Title: Oryza sativa AP25, Aspartyl protease 25

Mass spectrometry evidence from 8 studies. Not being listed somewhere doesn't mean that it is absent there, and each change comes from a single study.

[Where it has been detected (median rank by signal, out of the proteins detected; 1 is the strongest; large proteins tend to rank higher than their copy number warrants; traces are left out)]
- shoot; no. 130 of 4300 (1 study)
- shoot (Oryza sativa with Rhizoctonia solani); no. 130 of 4300 (1 study)
- leaf; no. 440 of 6200 (5 studies, 320 to 4200)
- seedling; no. 1000 of 4200 (1 study)
- anther; no. 910 of 1600 (1 study)
- leaf (Oryza sativa with Magnaporthe oryzae); no. 1500 of 2300 (1 study)

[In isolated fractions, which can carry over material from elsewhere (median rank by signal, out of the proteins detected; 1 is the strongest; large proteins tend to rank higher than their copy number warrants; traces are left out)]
- shoot, extracellular vesicles; no. 220 of 3900 (1 study)
- shoot, extracellular vesicles (Oryza sativa with Rhizoctonia solani); no. 310 of 3300 (1 study)

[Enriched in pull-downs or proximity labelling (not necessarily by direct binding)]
- pull-downs from native extracts of 2-week-old rice seedlings; pull-down from GPX1-overexpressing line vs wild type: 3.2-fold (n=3)

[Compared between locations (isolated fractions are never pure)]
- Oryza sativa; seed vs leaf: 34-fold lower (n=3)